# HYI, Putative hydroxypyruvate isomerase, Sus scrofa

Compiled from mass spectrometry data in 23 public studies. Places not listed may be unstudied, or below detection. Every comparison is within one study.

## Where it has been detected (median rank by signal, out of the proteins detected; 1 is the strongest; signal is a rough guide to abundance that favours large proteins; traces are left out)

- artery; #210 of 2100 (1 study)
- liver; #490 of 3700 (2 studies, 400 to 580)
- pancreas; #900 of 6500 (2 studies, 610 to 1200)
- longissimus dorsi muscle; #850 of 5100 (1 study)
- heart left ventricle; #770 of 3500 (1 study)
- right ventricle; #1100 of 5000 (1 study)
- left ventricle; #1100 of 5000 (1 study)
- left atrium; #1200 of 5200 (1 study)
- right atrium; #1200 of 5200 (1 study)
- sperm; #740 of 1500 (2 studies, 710 to 760)
- lung; #1300 of 4600 (1 study)
- endometrium; #1500 of 5100 (1 study)
- sperm; #960 of 1700 (1 study)
- anterior pituitary cells; #2000 of 6400 (1 study)
- jejunum; #1600 of 3500 (1 study)
- lung lower lobe; #1600 of 3200 (1 study)
- fermented sausage (Sus scrofa with Lactococcus lactis); #1300 of 1900 (1 study)
- lung upper lobe; #1600 of 2900 (1 study)
- duodenum; #1800 of 3500 (1 study)
- breast; #1400 of 2200 (1 study)
- kidney; #1900 of 3300 (1 study)
- lung; #2100 of 4200 (2 studies, 940 to 3300)
- stomach pylorus; #1900 of 3000 (1 study)
- ileum; #2200 of 3300 (1 study)
- cerebral cortex; #2700 of 4600 (1 study)
- pancreatic ductal organoids; #3700 of 8300 (1 study)
- caudate nucleus; #2900 of 5100 (1 study)

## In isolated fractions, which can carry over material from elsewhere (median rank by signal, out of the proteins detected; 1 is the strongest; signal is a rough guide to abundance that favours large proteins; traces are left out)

- artery, decellularized extracellular matrix; #240 of 2400 (1 study)
- kidney, cytosol; #290 of 1600 (1 study)
- liver, cytosol; #270 of 1300 (1 study)

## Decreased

- longissimus dorsi muscle of large-body Lijiang pigs; 6 months vs 0 months old, large-body Lijiang pigs: 4.7-fold (n=3)
- longissimus dorsi muscle of small-body Lijiang pigs; 6 months vs 0 months old, small-body Lijiang pigs: 6.4-fold (n=3)